**MGAL_10B031759 (Elongation factor 1-delta), Mytilus galloprovincialis [A0A8B6E013]**

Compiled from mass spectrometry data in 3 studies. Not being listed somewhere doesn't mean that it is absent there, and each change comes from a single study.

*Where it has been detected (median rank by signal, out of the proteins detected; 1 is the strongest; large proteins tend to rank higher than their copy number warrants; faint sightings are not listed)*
  oocytes: rank 380 of 2700 (1 study)
  hemocytes: rank 330 of 1100 (1 study)
  gill: rank 720 of 3600 (1 study)